# Morf4l2 (Mortality factor 4-like protein 2) in Mus musculus

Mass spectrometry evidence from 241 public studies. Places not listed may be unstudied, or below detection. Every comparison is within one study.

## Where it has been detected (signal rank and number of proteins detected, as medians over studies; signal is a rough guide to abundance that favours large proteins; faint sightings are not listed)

* MEF cells  no. 1000 of 5100 (1 study)
* neural stem cells  no. 1300 of 6000 (2 studies, 1200 to 1400)
* pancreatic cancer organoids  no. 1300 of 5100 (1 study)
* J774A.1 cells  no. 1500 of 5900 (1 study)
* leukemia stem cells  no. 1500 of 6100 (2 studies, 1200 to 1800)
* spinal cord neural stem cells  no. 1400 of 5400 (1 study)
* RAW264.7 cells (Mus musculus with Streptococcus suis)  no. 1000 of 2800 (1 study)
* blastocyst  no. 1600 of 5200 (2 studies)
* embryonic stem cells  no. 1600 of 5000 (24 studies, middle half 1300 to 2400)
* head  no. 1700 of 5800 (1 study)
* Neuro-2a cells  no. 1600 of 5200 (4 studies, 1300 to 1900)
* Pfa1 cells  no. 1500 of 4100 (1 study)
* KP-1 cells  no. 1500 of 3600 (1 study)
* neuroblastoma tumor  no. 2300 of 8200 (2 studies, 1900 to 2700)
* immortalized bone marrow-derived macrophages  no. 1700 of 4800 (4 studies, 1300 to 3000)
* BMA3.1A7 cells  no. 1900 of 5500 (1 study)
* muscle stem cells  no. 2000 of 5900 (2 studies, 1400 to 2600)
* lung adenocarcinoma cells  no. 1900 of 5500 (1 study)
* tenocytes  no. 2100 of 6200 (1 study)
* KPK cells  no. 1600 of 3700 (1 study)
* pluripotent stem cells  no. 2200 of 7000 (1 study)
* Ba/F3 cells  no. 1800 of 4300 (2 studies, 1600 to 2000)
* pre-B cells  no. 1600 of 3100 (1 study)
* pancreatic islets  no. 2400 of 7200 (4 studies, 2300 to 4800)
* CLU177 cells  no. 1900 of 4100 (1 study)
* Th17 cells  no. 2300 of 6000 (1 study)
* E0771 cells  no. 2300 of 6000 (1 study)
* MutuDC cells  no. 2400 of 6400 (1 study)
* embryo  no. 2200 of 5400 (2 studies, 1300 to 3200)
* somites  no. 2600 of 7500 (1 study)
* B16-F10 cells  no. 2600 of 7400 (1 study)
* anterior presomitic mesoderm  no. 2700 of 7500 (1 study)
* NSC-34 cells  no. 2500 of 6300 (1 study)
* colon epithelium (Mus musculus with Citrobacter rodentium)  no. 2500 of 6300 (1 study)
* embryonic fibroblasts  no. 2500 of 6400 (17 studies, middle half 2100 to 3200)
* gastruloids  no. 2300 of 5000 (1 study)
* MIN6 cells  no. 3000 of 8300 (1 study)
* forebrain excitatory neurons  no. 2200 of 4700 (1 study)
* pancreatic cancer cells  no. 2800 of 7100 (1 study)
* pancreatic epithelial cells  no. 2500 of 5400 (1 study)
* posterior presomitic mesoderm  no. 2900 of 7400 (1 study)
* C2C12 cells  no. 2900 of 7200 (1 study)
* cytotoxic T cells  no. 2800 of 6600 (5 studies, 2500 to 3700)
* Hoxb8 progenitor cells  no. 2400 of 4800 (1 study)
* lymph node T cells  no. 2900 of 7000 (1 study)
* IMG microglial cells  no. 3100 of 7700 (2 studies, 2900 to 3300)
* late 1-cell embryo  no. 2500 of 5200 (2 studies, 2500 to 2600)
* spinal cord stem cell cultures  no. 3100 of 7700 (1 study)
* hepatocytes  no. 3000 of 7100 (2 studies, 2900 to 3100)
* CD8+ T cells  no. 2900 of 6700 (11 studies, middle half 2100 to 3500)
* retinal progenitor cells  no. 2400 of 4700 (1 study)
* NIH-3T3 cells  no. 2800 of 6200 (4 studies, 1700 to 3500)
* blood progenitor cells  no. 3200 of 8300 (1 study)
* CGR8 cells  no. 2700 of 6000 (1 study)
* MH22a cells  no. 2800 of 6300 (1 study)
* RAW264.7 cells  no. 2700 of 5500 (2 studies, 2000 to 3300)
* immortalized macrophages  no. 2500 of 4900 (1 study)
* colon  no. 3500 of 9400 (2 studies, 2500 to 4500)
* T-cell blasts  no. 2300 of 4100 (1 study)
* N9 microglia  no. 2900 of 6300 (1 study)
* BV-2 cells  no. 3100 of 7100 (2 studies, 1000 to 5200)
* C2C12 myotubes  no. 2200 of 3600 (1 study)
* intestine  no. 3300 of 7800 (2 studies, 2800 to 3900)
* GT1-7 cells  no. 2300 of 3700 (1 study)
* preCFU-E bone marrow progenitors  no. 2500 of 4400 (1 study)
* lens  no. 2200 of 3200 (1 study)
* gonadal white adipocytes  no. 3400 of 7600 (1 study)
* AML cells  no. 2900 of 5600 (1 study)
* spleen  no. 3600 of 8200 (6 studies, 2300 to 5700)
* Hepa 1-6 cells  no. 3100 of 6100 (2 studies, 1300 to 4900)
* lineage-negative bone marrow cells  no. 2500 of 4000 (1 study)
* glomerulus  no. 3100 of 6200 (2 studies, 2700 to 3500)
* intestinal crypts  no. 2500 of 4100 (1 study)
* Th2 cells  no. 3400 of 7200 (2 studies, 2200 to 4600)
* spermatogonia  no. 3100 of 5900 (2 studies, 1700 to 4600)
* natural killer cells  no. 2800 of 4600 (1 study)
* liver sinusoidal endothelial cells  no. 3300 of 6500 (1 study)
* bone marrow-derived macrophages  no. 3300 of 6200 (5 studies, 3000 to 4200)
* small intestine epithelium  no. 2900 of 4900 (1 study)
* cardiac outflow tract  no. 3300 of 6200 (1 study)
* small intestine  no. 3000 of 5200 (1 study)
* small cell lung cancer cells  no. 3200 of 5700 (1 study)
* lung tumor  no. 2900 of 4400 (1 study)
* cerebellum  no. 3600 of 6900 (3 studies, 3400 to 3700)
* embryonic cerebral cortex  no. 3400 of 6200 (2 studies, 3200 to 3600)
* mast cells  no. 3500 of 6600 (1 study)
* mIMCD-3 cells  no. 3000 of 4700 (1 study)
* ovary  no. 3900 of 7900 (1 study)
* kidney  no. 3600 of 6800 (3 studies, 1500 to 5000)
* T cells  no. 3700 of 6800 (2 studies, 3600 to 3700)
* hematopoietic progenitor cells  no. 3600 of 6600 (1 study)
* pancreas  no. 4100 of 7900 (1 study)
* cortical neurons  no. 3600 of 6200 (4 studies, 1600 to 5200)
* hepatoma cells  no. 4300 of 8600 (1 study)
* activated B cells  no. 4200 of 7800 (2 studies, 2500 to 5800)
* activated CD4+ T cells  no. 3300 of 4800 (1 study)
* fibroblasts  no. 3800 of 6400 (2 studies, 2900 to 4800)
* embryo head  no. 4100 of 7400 (1 study)
* bone marrow  no. 4200 of 7600 (2 studies, 4100 to 4400)
* retina  no. 3800 of 6100 (3 studies, 3500 to 4200)
* colon epithelial cells  no. 4000 of 6800 (3 studies, 2000 to 4700)
* lung  no. 4500 of 8400 (5 studies, 3800 to 5900)
* peritoneal macrophages  no. 4100 of 6800 (1 study)
* stomach  no. 4400 of 7700 (2 studies, 4300 to 4600)
* thymus  no. 4500 of 7900 (2 studies, 4100 to 4800)
* bEnd.3 cells  no. 3800 of 5600 (1 study)
* podocytes  no. 4400 of 7400 (1 study)
* liver  no. 4300 of 6800 (11 studies, middle half 4100 to 4600)
* glomeruli  no. 5200 of 9700 (1 study)
* paw skin  no. 4400 of 6900 (2 studies, 4300 to 4400)
* CD4+ T cells  no. 4400 of 7100 (5 studies, 2900 to 4700)
* primary neurons  no. 5100 of 9200 (1 study)
* cortical astrocytes  no. 4300 of 6500 (1 study)
* microglia  no. 4500 of 7000 (3 studies, 3500 to 5800)
* ML-1 cells  no. 4500 of 7000 (1 study)
* primary myoblasts  no. 4200 of 6000 (1 study)
* brain  no. 5000 of 8300 (3 studies, 4600 to 6800)
* lung fibroblasts  no. 4600 of 7100 (1 study)
* adipose tissue  no. 4500 of 6500 (1 study)
* testis  no. 5300 of 8900 (2 studies, 3700 to 6900)
* B cells  no. 4900 of 7500 (1 study)
* kidney glomerulus  no. 5300 of 8800 (1 study)
* thoracic aorta  no. 5100 of 7900 (1 study)
* hippocampus  no. 4700 of 6800 (1 study)
* striatum  no. 5100 of 7700 (2 studies, 4500 to 5800)
* forebrain  no. 5300 of 7600 (1 study)

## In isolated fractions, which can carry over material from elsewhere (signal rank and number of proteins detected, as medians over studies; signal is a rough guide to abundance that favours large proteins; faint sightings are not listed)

* embryonic stem cells, mitotic chromosomes  no. 500 of 3100 (1 study)
* brain endothelial cells, extracellular vesicles  no. 690 of 4900 (1 study)
* embryonic stem cells, nuclear extract  no. 670 of 3800 (1 study)
* embryonic stem cells, nucleus  no. 1000 of 5400 (2 studies, 920 to 1100)
* embryonic stem cells, chromatin  no. 830 of 3500 (5 studies, 360 to 970)
* pluripotent stem cells, chromatin  no. 1200 of 5600 (1 study)
* C2C12 cells, nucleus  no. 1500 of 5800 (1 study)
* bone marrow, cytoplasm  no. 1900 of 7300 (1 study)

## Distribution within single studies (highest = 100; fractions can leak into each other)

* blastocyst 100, MII oocytes 52, late 1-cell embryo 38, morula 25, down to 8-cell embryo 13

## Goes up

* primary B cells from mouse lymph nodes, activated in culture; LPS + IL-4 stimulation vs naive: 16× (n=3)
* primary B cells from mouse lymph nodes; activated vs naive: 5× (n=3)
* CD19+ B cells sorted from lymph nodes of adult C57BL/6 mice; LPS and IL-4 (24 h) vs naive: 4.5× (n=3)
* B cells purified from lymph nodes of adult C57BL/6 mice; anti-CD40 (40 h) vs naive: 2.2× (n=3)
* B cells purified from lymph nodes of adult C57BL/6 mice; anti-CD40 + IL-4 (40 h) vs naive: 5.5× (n=3)
* B cells purified from lymph nodes of adult C57BL/6 mice; anti-IgM (40 h) vs naive: 5.5× (n=3)
* B cells purified from lymph nodes of adult C57BL/6 mice; anti-IgM + anti-CD40 (40 h) vs naive: 6.8× (n=3); this study has 2 more such comparisons
* single pre-implantation mouse embryos; FOXO inhibitor vs none, both under mTOR inhibitor for 2 days: 2.2× (n=5)
* single pre-implantation mouse embryos; FOXO inhibitor vs none, both under mTOR inhibitor for 5 days: 2.3× (n=4)
* single pre-implantation mouse embryos; FOXO inhibitor vs none, both with L-carnitine under mTOR inhibitor for 5 days: 2.1× (n=5)
* primary CD4+ T cells from mice transduced with a Foxk1 vector vs primary CD4+ T cells from mice transduced with an empty vector; FOXK1 overexpression vs empty vector, non-stimulated: 1.9× (n=4)
* primary CD4+ T cells from mice transduced with an empty vector; CD3/CD28 activation for 24 h vs non-stimulated, empty vector: 2.2× (n=4)
* primary CD4+ T cells from mice transduced with an empty vector; CD3/CD28 activation for 48 h vs non-stimulated, empty vector: 2.2× (n=4)
* CD8+ T cells from wild-type mice; CD3/CD28 stimulation for 48 h vs not stimulated, Foxk1 knockout: 3.9× (n=4)
* EpCAM+ colonic epithelial cells sorted from distal colon of C57BL/6 mice; wild-type C. rodentium-attached cells (6 dpi) vs uninfected: 1.5× (n=3)
* EpCAM+ colonic epithelial cells sorted from distal colon of C57BL/6 mice; CRM12 C. rodentium-attached cells (6 dpi) vs uninfected: 1.4× (n=3)
* mouse embryonic stem cells (E14TG2a) differentiated towards epiblast-like cells; 24 h of epiblast-like cell induction vs untreated: 2× (n=4)
* mouse E14Tg2a embryonic stem cells; serum/LIF steady state vs 2iL ground state: 1.8× (n=3)
* mouse E14Tg2a embryonic stem cells; 2iL to serum/LIF for 1 day vs 2iL: 2× (n=3)
* mouse E14Tg2a embryonic stem cells; 2iL to serum/LIF for 3 days vs 2iL: 1.6× (n=3)
* mouse embryonic stem cell-derived gastruloids; 48 h vs 0 h: 2.1× (n=3)
* mouse embryonic stem cell-derived gastruloids; 72 h vs 0 h: 2.3× (n=3)
* mouse embryonic stem cell-derived gastruloids; 96 h vs 0 h: 1.9× (n=3)
* mouse Hepa1-6 hepatoma cells; 6-AN/Cys@ZIF-8 (24 h) vs untreated: 1.9× (n=4)
* immortalized mouse macrophages (wild type); LPS (6 h) vs untreated: 2× (n=3)
* immortalized mouse macrophages (wild type); LPS (24 h) vs untreated: 2× (n=3)
* immortalized mouse macrophages with CRISPR MARCKS knockout; LPS (6 h) vs untreated, in MARCKS knockout cells: 1.6× (n=3)
* immortalized mouse macrophages with CRISPR MARCKS knockout; LPS (24 h) vs untreated, in MARCKS knockout cells: 2.1× (n=3)
* intestinal epithelial cells isolated from the colon of mice; wild-type Citrobacter rodentium infection vs uninfected: 1.8× (n=2)
* late 1-cell embryos of B6D2F1 mice vs metaphase II oocytes of B6D2F1 mice; late 1-cell embryos vs MII oocytes: 2.5× (n=2)
* whole lenses of postnatal day 1 C57BL/6J mice; K6W-Ub transgenic vs wild type, at postnatal day 1: 1.9× (n=3)
* liver of male C57BL/6 mice; CCl4 vs olive oil control: 1.4× (n=3)
* distant normal liver tissue of mice with hepatocellular carcinoma; HCC recurrence vs no recurrence: 1.9× (n=7)
* mouse oocytes and preimplantation embryos; morula vs 8-cell embryo: 1.9× (n=3)
* primary hepatocytes isolated from liver of adult male C57BL/6NTac mice and 2D-cultured vs liver of adult male C57BL/6NTac mice; 24 h 2D culture of primary hepatocytes vs whole liver: quantified only in Cultured 24 h (n=8)
* sciatic nerve tissue of adult mice; low-pain neuromas vs uninjured intact nerves: 1.3× (n=6)

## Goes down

* primary B cells from mouse lymph nodes, activated in culture; rapamycin vs no rapamycin, both with anti-IgM + anti-CD40 + IL-4: 1.6× (n=3)
* in vitro activated cytotoxic T lymphocytes from mouse, maintained in IL-2; cycloheximide vs none, during 4.5 h anti-CD3 restimulation, wild type: 1.6× (n=4)
* cultured early preimplantation embryos of mice; cycloheximide (12 h) vs untreated (12 h): quantified only in Control 12 h (n=2)
* mouse embryonic fibroblasts with wild-type eIF2α (S/S); 12.5 nM halofuginone (5 h) vs untreated, in eIF2α S/S cells: 1.4× (n=2)
* mouse embryonic fibroblasts with wild-type eIF2α (S/S); 200 nM halofuginone (5 h) vs untreated, in eIF2α S/S cells: 3× (n=2)
* mouse embryonic fibroblasts with non-phosphorylatable eIF2α (S51A, A/A); 200 nM halofuginone (5 h) vs untreated, in eIF2α A/A cells: 2.6× (n=2)
* mouse embryonic fibroblasts; 1.5 mM IMT (48 h) vs untreated control: 1.5× (n=4)
* chromatin purified by SPACE from 46C mouse embryonic stem cells; 2i + LIF medium vs serum + LIF medium: 2.1× (n=2)
* mouse E14 embryonic stem cells cultured without feeders; hypoxia (2% O2, 48 h) vs normoxia (20% O2): 1.8× (n=2)
* mouse E14 embryonic stem cells cultured without feeders; hypoxia (2% O2, 7 days) vs normoxia (20% O2): 2.5× (n=2)
* mouse EPP2 pancreatic cancer cells with doxycycline-induced Cas9; Elp3 knockout vs control, both with 50 nM rapamycin: 1.5× (n=5)
* mouse EPP2 pancreatic cancer cells with doxycycline-induced Cas9; 50 nM rapamycin (40 h) vs DMSO in Elp3 knockout cells: 1.5× (n=5)
* mouse embryonic stem cell-derived gastruloids; 120 h vs 0 h: 1.5× (n=3)
* neutrophils differentiated from mouse Hoxb8 cells for 4 days vs mouse Hoxb8 cell-derived progenitors, before differentiation; day 4 neutrophils vs day 0 progenitors, control cells: quantified only in d0 control (n=3)
* mini-gut organoids grown from mouse Lgr5+ intestinal stem cells in Matrigel; differentiated enterocyte-like state (Wnt inhibition with IWP-2) vs crypt-like state (Wnt stimulation with CHIR99021): 2.5× (n=3)
* mini-gut organoids grown in Matrigel from mouse Lgr5+ intestinal stem cells; differentiated (Wnt inhibition, IWP-2) vs crypt-like (Wnt stimulation, CHIR99021): 2.6× (n=3)
* kidney of C57BL/6J mice; 4 weeks vs 1 week of age: 1.9× (n=10)
* mouse oocytes and preimplantation embryos; late 2-cell embryo vs late 1-cell embryo: 2.9× (n=3)
* liver of male C57BL/6 mice; NPLC0393 vs no NPLC0393, both with CCl4: 1.6× (n=3)
* phagosomes isolated from RAW264.7 mouse macrophages; IFN-γ activation vs resting: 3.1× (n=3)
* spleen of C57BL/6J mice; 4 weeks vs 1 week of age: 1.8× (n=10)
* spleen of C57BL/6J mice; 8 weeks vs 4 weeks of age: 1.6× (n=10)

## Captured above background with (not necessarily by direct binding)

* streptavidin pull-downs of EdU-labelled DNA-bound proteins from murine polyomavirus-infected C57 mouse embryonic fibroblasts; EdU pulse-chase (2 h) vs DMSO control with 2 h chase: quantified only in Chase EdU (n=5)
* mitotic lysate pellet of metaphase-arrested mouse E14Tg2a embryonic stem cells; flow-sorted mitotic chromosomes vs mitotic lysate pellet: 4.3× (n=3)
* anti-FLAG pull-downs from Eif4a2-knockout mouse embryonic stem cells; FLAG-Eif4a2 isoform 1 pull-down vs empty FLAG vector: 3.1× (n=3)
* anti-FLAG pull-downs from nuclear lysates of mouse embryonic stem cells; Smarca5-FLAG pull-down vs untagged wild-type control pull-down: 2.4× (n=3)
* EU-RNA click-chemistry pull-downs from mouse embryonic stem cells; EU-labelled vs no-EU control, 6 h of NANOG degradation: quantified only in EU 6 h (n=3)
* streptavidin pull-downs with biotinylated RNA oligonucleotides from lysate of mouse NSC-34 cells; Biotin-pd7SK pull-down vs scrambled Biotin-scr control: 5.3× (n=3)

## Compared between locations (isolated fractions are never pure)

* Mus musculus; cerebellum vs frontal cortex: 2.2× higher (n=8)
* mouse neural stem cells; nucleus vs whole cell input: 1.7× higher (n=4)
* mouse neural stem cells; nucleus vs cytosol: 1.5× higher (n=4)
* Mus musculus; pDC vs cDC2: 1.6× higher (n=4)